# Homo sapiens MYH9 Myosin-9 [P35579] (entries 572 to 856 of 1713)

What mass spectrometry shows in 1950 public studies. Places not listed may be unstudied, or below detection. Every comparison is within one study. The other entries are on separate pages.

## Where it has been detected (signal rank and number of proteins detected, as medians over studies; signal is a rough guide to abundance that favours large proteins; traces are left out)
- thyroid gland: no. 77 of 4000 (3 studies, 8 to 280)
- prostate cancer organoids: no. 100 of 7100 (1 study)
- CD8+ T cell clones: no. 66 of 2800 (1 study)
- adrenal gland: no. 99 of 6300 (3 studies, 72 to 140)
- iPSC-derived podocytes: no. 73 of 3400 (1 study)
- pancreas: no. 76 of 3600 (6 studies, 52 to 310)
- OPM-2 cells: no. 120 of 8100 (1 study)
- EA.hy926 cells: no. 110 of 7900 (2 studies, 100 to 120)
- B-ALL cells: no. 55 of 1800 (1 study)
- LPS141 cells: no. 100 of 6600 (1 study)
- induced hepatocytes: no. 99 of 5900 (1 study)
- adipose-derived stem cells: no. 72 of 3100 (1 study)
- pelvis bone marrow: no. 97 of 5500 (1 study)
- epidermis of skin equivalent: no. 80 of 3700 (1 study)
- CHLA-266 cells: no. 70 of 2700 (1 study)
- dermal interstitial fluid: no. 48 of 1300 (1 study)
- vertebra bone marrow: no. 99 of 5400 (1 study)
- gingival crevicular fluid: no. 40 of 880 (1 study)
- Caki-1 cells: no. 56 of 1700 (2 studies, 5 to 110)
- SW480 cells: no. 110 of 6700 (8 studies, middle half 20 to 180)
- skin: no. 58 of 1800 (15 studies, middle half 30 to 78)
- exocrine pancreas: no. 100 of 5800 (2 studies, 77 to 130)
- MCF10A cells: no. 81 of 3400 (11 studies, middle half 22 to 150)
- lung alveoli: no. 58 of 1700 (1 study)
- EGI-1 cells: no. 110 of 5800 (1 study)
- RD cells: no. 130 of 7700 (2 studies, 70 to 180)
- OVCAR-3 cells: no. 120 of 7300 (3 studies, 110 to 130)
- right atrium: no. 100 of 5200 (2 studies, 31 to 180)
- urinary bladder: no. 80 of 3100 (2 studies, 8 to 150)
- MV4-11 cells: no. 120 of 6300 (6 studies, 12 to 300)
- DAOY cells: no. 110 of 5900 (2 studies, 9 to 220)
- Huh7 cells: no. 120 of 6500 (14 studies, middle half 38 to 170)
- hESC-derived organoids: no. 120 of 7200 (1 study)
- OV81.2 cells: no. 130 of 7200 (1 study)
- pancreatic islets: no. 100 of 4700 (3 studies, 3 to 150)
- CaOV3 cells: no. 110 of 5000 (1 study)
- intestine: no. 76 of 2400 (2 studies, 49 to 100)
- teratoma: no. 91 of 3400 (1 study)
- CA1 region of hippocampus: no. 110 of 5300 (1 study)
- CD4+ CAR-T cells: no. 110 of 5100 (1 study)
- MCF7-TR cells: no. 56 of 1300 (1 study)
- ReN-derived astrocytes: no. 76 of 2300 (1 study)
- cytotrophoblast progenitor cells: no. 86 of 2900 (1 study)
- glioma stem cells: no. 130 of 7000 (3 studies, 53 to 280)
- bronchoalveolar lavage fluid (Homo sapiens with Severe acute respiratory syndrome coronavirus 2): no. 43 of 720 (1 study)
- saliva (microbial community with Homo sapiens): no. 56 of 1200 (2 studies, 22 to 91)
- HMy2.C1R cells: no. 140 of 7700 (1 study)
- cholangiocytes: no. 140 of 7500 (1 study)
- MOLM-13 cells: no. 110 of 4800 (4 studies, 11 to 340)
- anterior lens capsule: no. 120 of 5500 (1 study)
- chronic lymphocytic leukemia cells: no. 100 of 3800 (3 studies, 8 to 130)
- OVCAR-8 cells: no. 110 of 4100 (2 studies, 89 to 120)
- HCC1937 cells: no. 100 of 4100 (1 study)
- NCI-H23 cells: no. 120 of 5400 (2 studies)
- medulloblastoma: no. 140 of 7700 (2 studies, 110 to 180)
- KM12C cells: no. 140 of 6800 (1 study)
- prostate: no. 84 of 2500 (5 studies, 24 to 530)
- LP-1 cells: no. 150 of 8100 (1 study)
- iPSC-derived microglia: no. 120 of 4800 (4 studies, 4 to 250)
- esophageal epithelium: no. 84 of 2500 (1 study)
- bronchoalveolar lavage fluid: no. 72 of 1800 (5 studies, 51 to 300)
- jaw bone: no. 23 of 190 (1 study)
- HAP1 cells: no. 140 of 7000 (10 studies, middle half 31 to 280)
- PeTa cells: no. 100 of 3700 (1 study)
- hepatocyte spheroids: no. 97 of 3200 (3 studies, 23 to 150)
- EBC-1 cells: no. 120 of 5000 (2 studies, 73 to 170)
- pancreatic β-like cell spheroids: no. 84 of 2400 (1 study)
- kidney organoids: no. 110 of 3800 (2 studies, 53 to 160)
- AGS cells: no. 130 of 5300 (3 studies, 120 to 150)
- HepAD38 cells: no. 120 of 4400 (1 study)
- AMO-1 cells: no. 110 of 3900 (2 studies, 27 to 200)
- MDA-MB-435 cells: no. 80 of 2000 (1 study)
- D283 Med cells: no. 170 of 9600 (1 study)
- SU-DIPGXIII cells: no. 91 of 2600 (1 study)
- small intestine epithelium: no. 53 of 890 (1 study)
- AML cells: no. 140 of 5800 (4 studies, 4 to 280)
- MFM223 and MDA-MB-231 cells: no. 150 of 6900 (1 study)
- mature scar: no. 68 of 1400 (1 study)
- subcutaneous adipose tissue: no. 100 of 3100 (4 studies, 38 to 220)
- OMM2.3 cells: no. 110 of 3300 (1 study)
- SiHa cells: no. 71 of 1400 (1 study)
- leukemic stem/progenitor cells: no. 170 of 7800 (1 study)
- colorectal adenoma: no. 140 of 5200 (2 studies, 130 to 140)
- arterial media: no. 50 of 670 (1 study)
- microglia: no. 160 of 7200 (1 study)
- adipocytes: no. 120 of 3700 (2 studies, 8 to 230)
- wound fluid: no. 54 of 750 (1 study)
- WaGa cells (Homo sapiens with Merkel cell polyomavirus): no. 130 of 4200 (1 study)
- SNU-475 cells: no. 64 of 1000 (1 study)
- kidney tubules: no. 140 of 5000 (1 study)
- HEK293T cells: no. 140 of 4700 (50 studies, middle half 54 to 320)
- trigeminal ganglion: no. 97 of 2300 (1 study)
- DU145 cells: no. 160 of 6200 (2 studies, 60 to 260)
- PEO1 cells: no. 160 of 6300 (1 study)
- SW1463 cells: no. 190 of 8600 (1 study)
- medulloblastoma tumor: no. 190 of 8300 (1 study)
- NCH82 cells: no. 110 of 2600 (1 study)
- B cells: no. 110 of 2900 (3 studies, 6 to 230)
- gingiva: no. 79 of 1400 (1 study)
- muscle-tendon tissue: no. 120 of 3000 (1 study)
- pancreatic ductal adenocarcinoma xenograft (Homo sapiens with Mus musculus): no. 110 of 2800 (1 study)
- peritoneum: no. 38 of 320 (1 study)
- NCI-H2030 cells: no. 160 of 5600 (2 studies)
- cultured adipocytes: no. 160 of 6000 (1 study)
- dental pulp: no. 63 of 870 (1 study)
- gingival crevicular fluid (Homo sapiens with microbial community): no. 110 of 2500 (1 study)
- trophectoderm-like cells: no. 200 of 8600 (1 study)
- upper respiratory tract swabs (Homo sapiens with Severe acute respiratory syndrome coronavirus 2): no. 75 of 1200 (1 study)
- neural stem cell spheroids: no. 110 of 2600 (1 study)
- entorhinal cortex: no. 150 of 4800 (1 study)
- maternal-fetal contact region: no. 77 of 1200 (1 study)
- H1299 cells: no. 190 of 7300 (3 studies, 150 to 300)
- skull bone marrow: no. 150 of 4300 (1 study)
- brainstem organoids: no. 120 of 3000 (1 study)
- QBI-293 cells: no. 190 of 7000 (1 study)
- tonsil: no. 140 of 3600 (2 studies, 57 to 220)
- cerebral arteries: no. 47 of 430 (1 study)
- NIH:OVCAR-3 cells: no. 160 of 4900 (1 study)
- HEK293T cells (Homo sapiens with Severe acute respiratory syndrome coronavirus 2): no. 170 of 5200 (1 study)
- KM12SM cells: no. 190 of 6700 (1 study)
- IMR-90 cells: no. 200 of 7500 (1 study)
- mobilized peripheral blood CD34+ cells: no. 210 of 8300 (1 study)
- perirhinal cortex: no. 160 of 4900 (1 study)
- melanoma tumor: no. 120 of 2700 (1 study)
- embryo: no. 81 of 1200 (1 study)
- MNT-1 cells: no. 180 of 5800 (2 studies, 57 to 300)
- articular chondrocytes: no. 150 of 4000 (2 studies, 24 to 270)
- hematopoietic stem cells: no. 140 of 3500 (1 study)
- choroid plexus organoids: no. 190 of 6300 (1 study)
- NLF cells: no. 140 of 3600 (1 study)
- BT12 cells: no. 120 of 2400 (1 study)
- lung adenocarcinoma cells: no. 180 of 5600 (3 studies, 160 to 350)
- MDA-MB-415 cells: no. 150 of 4000 (1 study)
- epiretinal membrane: no. 82 of 1200 (1 study)
- HT-29 cells: no. 200 of 7100 (6 studies, 7 to 320)
- MDA-MB-436 cells: no. 100 of 1600 (1 study)
- inner foreskin: no. 61 of 580 (1 study)
- iPSC-derived skeletal muscle cells: no. 87 of 1200 (1 study)
- femoral artery: no. 160 of 3600 (1 study)
- intrahepatic cholangiocarcinoma cell lines: no. 130 of 2700 (1 study)
- 22Rv1 cells: no. 180 of 5100 (9 studies, middle half 31 to 220)
- OSU-CLL cells: no. 76 of 840 (1 study)
- HK-2 cells: no. 180 of 4600 (2 studies, 140 to 220)
- A549-ACE2 cells (Homo sapiens with Severe acute respiratory syndrome-related coronavirus): no. 200 of 5700 (1 study)
- intracellular in epithelial cells (Pseudomonas aeruginosa with Homo sapiens): no. 180 of 4200 (1 study)
- MUTZ-3 cells: no. 170 of 4200 (1 study)
- dorsolateral prefrontal cortex: no. 140 of 2800 (1 study)
- hippocampus: no. 170 of 4100 (4 studies, 120 to 290)
- vertebral bone marrow: no. 75 of 760 (1 study)
- T-REx-293 cells: no. 230 of 7100 (2 studies, 48 to 410)
- jejunal enteroids: no. 230 of 6700 (1 study)
- 1411H cells: no. 130 of 2100 (1 study)
- seminal vesicle: no. 120 of 1800 (1 study)
- Merkel cell carcinoma xenograft tumor (Homo sapiens with Mus musculus): no. 290 of 11000 (1 study)
- differentiated SH-SY5Y cells: no. 100 of 1300 (1 study)
- CuFi-5 cells: no. 170 of 3700 (1 study)
- heart left ventricle: no. 160 of 3100 (5 studies, 77 to 460)
- Ramos cells: no. 190 of 4500 (5 studies, 30 to 230)
- HEK293 cells: no. 210 of 5400 (53 studies, middle half 67 to 340)
- iPSC-derived cortical neurons: no. 210 of 5500 (2 studies, 99 to 320)
- SCC13 cells: no. 190 of 4400 (1 study)
- Mast97 cells: no. 270 of 8700 (1 study)
- endometrial organoids: no. 97 of 1100 (1 study)
- neural stem cells: no. 280 of 8400 (2 studies, 230 to 330)
- cortical neurons: no. 140 of 2200 (1 study)
- OMM2.5 cells: no. 180 of 3400 (1 study)
- tumor interstitial fluid: no. 110 of 1400 (2 studies, 3 to 220)
- Huh1 cells: no. 240 of 5900 (2 studies, 57 to 420)
- SK-N-BE(2) cells (Homo sapiens with Human alphaherpesvirus 3): no. 230 of 5600 (1 study)
- SH-SY5Y cells: no. 260 of 7100 (15 studies, middle half 120 to 360)
- abdominal aorta: no. 77 of 600 (1 study)
- left atrium: no. 230 of 5300 (1 study)
- iPSC-derived cardiomyocyte differentiation culture: no. 210 of 4400 (1 study)
- liver: no. 220 of 4700 (21 studies, middle half 73 to 310)
- lymphoma cell lines: no. 310 of 9100 (1 study)
- Flp-In 293 cells: no. 280 of 7700 (1 study)
- A431 cells: no. 260 of 6200 (4 studies, 160 to 340)
- tear fluid and conjunctival cells: no. 110 of 1100 (1 study)
- intervertebral disc: no. 120 of 1400 (1 study)
- gingival epithelial cells: no. 110 of 1100 (1 study)
- brain capillary: no. 66 of 390 (1 study)
- ES-2 cells: no. 230 of 4800 (1 study)
- skin epidermis: no. 52 of 240 (1 study)
- NBL-S cells: no. 210 of 3900 (1 study)
- MCF7 cells: no. 210 of 4000 (36 studies, middle half 74 to 380)
- placenta: no. 140 of 1600 (3 studies, 60 to 620)
- OVSAHO cells: no. 240 of 5000 (1 study)
- Huh7 xenograft tumor (Homo sapiens with Mus musculus): no. 230 of 4400 (1 study)
- MAST109 cells: no. 320 of 8700 (1 study)
- outer foreskin: no. 85 of 600 (1 study)
- iPSC-derived midbrain progenitor cells: no. 280 of 6700 (1 study)
- prostate cancer cells: no. 240 of 4500 (4 studies, 130 to 410)
- hippocampal graft (Homo sapiens with Mus musculus): no. 310 of 7600 (1 study)
- HEK293 Flp-In cells: no. 330 of 8400 (1 study)
- neural progenitor cells: no. 270 of 5700 (5 studies, 64 to 1100)
- duodenum: no. 130 of 1300 (2 studies, 120 to 150)
- platelet-rich fibrin: no. 49 of 180 (1 study)
- sonicate fluid: no. 160 of 1900 (2 studies, 26 to 290)
- ovary: no. 220 of 3600 (2 studies, 220 to 230)
- lymph node: no. 170 of 2000 (1 study)
- stratum corneum: no. 160 of 1800 (2 studies, 42 to 280)
- sweat: no. 110 of 920 (2 studies, 110 to 120)
- WM989-A6-G3 cells: no. 63 of 280 (1 study)
- endometrium: no. 240 of 4000 (1 study)
- nasal secretions: no. 140 of 1400 (1 study)
- pluripotent stem cell-derived neurons: no. 250 of 4100 (1 study)
- dental plaque (microbial community with Homo sapiens): no. 200 of 2500 (1 study)
- OV231 cells: no. 340 of 7200 (1 study)
- cortical organoids: no. 280 of 4800 (5 studies, 27 to 520)
- Flp-In T-REx 293 cells: no. 370 of 8300 (1 study)
- KCNR cells: no. 380 of 8700 (1 study)
- jejunal mucosa: no. 320 of 6400 (1 study)
- stem cell-derived islets: no. 280 of 4700 (1 study)
- blood: no. 120 of 950 (3 studies, 71 to 300)
- cartilage chondrocytes: no. 230 of 3100 (1 study)
- NCI-H292 cells: no. 180 of 2000 (1 study)
- high-grade glioma: no. 240 of 3500 (2 studies, 190 to 290)
- intracranial artery: no. 86 of 420 (1 study)
- peripheral nerve: no. 89 of 450 (1 study)
- HEL cells: no. 310 of 5500 (1 study)
- jejunal enterocytes: no. 330 of 6200 (1 study)
- cerebral organoids: no. 320 of 5700 (8 studies, middle half 220 to 380)
- outer annulus fibrosus: no. 160 of 1500 (1 study)
- SK-MEL-2 cells: no. 340 of 6600 (1 study)
- imBMEP-A cells: no. 250 of 3500 (1 study)
- retina: no. 280 of 4100 (2 studies, 210 to 350)
- lung airway cells: no. 170 of 1500 (1 study)
- C-33 A cells: no. 160 of 1400 (1 study)
- prefrontal cortex: no. 310 of 5000 (2 studies, 66 to 550)
- SK-N-BE(2) cells: no. 350 of 6600 (2 studies, 240 to 470)
- RT-112 cells: no. 220 of 2600 (2 studies, 5 to 440)
- vagina (microbial community with Homo sapiens): no. 100 of 520 (1 study)
- lens capsule: no. 120 of 680 (2 studies, 100 to 140)
- chorionic villus: no. 120 of 680 (1 study)
- Huh7 cells (Homo sapiens with Zika virus): no. 200 of 1800 (1 study)
- H1944 cells: no. 240 of 2700 (1 study)
- HepG2 cells: no. 360 of 6000 (20 studies, middle half 260 to 710)
- HepaRG cells: no. 220 of 2200 (3 studies, 46 to 270)
- blastocyst: no. 350 of 5800 (1 study)
- reticulocytes: no. 160 of 1200 (1 study)
- NCI-H660 cells: no. 470 of 9500 (1 study)
- midbrain organoids: no. 320 of 4400 (2 studies, 29 to 610)
- iPSC-derived neurons: no. 400 of 6800 (6 studies, 110 to 840)
- colon cancer cells: no. 380 of 6100 (1 study)
- pluripotent stem cells: no. 370 of 5600 (1 study)
- left ventricle: no. 340 of 4700 (4 studies, 140 to 520)
- primary hepatocytes: no. 350 of 4900 (3 studies, 220 to 350)
- olfactory bulb: no. 280 of 3000 (2 studies, 190 to 360)
- sputum: no. 160 of 960 (5 studies, 57 to 200)
- NT2-D1 cells: no. 350 of 4800 (1 study)
- induced neurons: no. 390 of 5900 (5 studies, 160 to 580)
- MEG-01 cells: no. 430 of 7300 (2 studies, 310 to 560)
- kidney perfusate: no. 90 of 310 (1 study)
- vestibular schwannoma: no. 120 of 530 (1 study)
- skin dermal-epidermal junction: no. 160 of 920 (1 study)
- Huh7 cells (Homo sapiens with Poliovirus): no. 220 of 1800 (1 study)
- articular cartilage: no. 320 of 3800 (2 studies, 270 to 370)
- MO3.13 cells: no. 230 of 1800 (4 studies, 200 to 280)
- HEK293A cells: no. 360 of 4400 (1 study)
- IGROV1 cells: no. 390 of 5200 (1 study)
- A375R cells: no. 410 of 5600 (1 study)
- surgical drain fluid: no. 230 of 1700 (1 study)
- aortic valve: no. 360 of 3800 (1 study)
- frontal cortex: no. 340 of 3500 (6 studies, 160 to 880)
- interventricular septum: no. 430 of 5400 (1 study)
- saliva: no. 150 of 640 (12 studies, middle half 92 to 240)
- thyroid: no. 260 of 1900 (3 studies, 29 to 340)
- NT2 cells: no. 480 of 6100 (2 studies, 380 to 570)
- anus: no. 310 of 2600 (1 study)
- HD-MB03 cells: no. 410 of 4300 (2 studies, 350 to 470)
- amnion: no. 290 of 2100 (1 study)
- lymph: no. 100 of 250 (1 study)
- drain fluid: no. 250 of 1500 (1 study)
- myocardium: no. 350 of 2800 (1 study)
- pheochromocytoma cells: no. 400 of 3600 (1 study)
- germinal vesicle oocytes: no. 520 of 6000 (1 study)
- iPSC-derived neural stem cells (Homo sapiens with Dengue virus): no. 260 of 1500 (1 study)
- inner limiting membrane: no. 170 of 670 (1 study)
- SupT1 cells: no. 320 of 2300 (1 study)
- BE(2)-C cells: no. 500 of 5400 (2 studies, 470 to 530)
- red blood cells: no. 150 of 490 (9 studies, middle half 120 to 200)
- palmar fascia: no. 87 of 160 (1 study)
- A2780 cells: no. 590 of 7300 (3 studies, 520 to 640)
- skeletal muscle interstitial fluid: no. 140 of 380 (1 study)
- tumor-associated macrophages: no. 470 of 4700 (2 studies, 18 to 930)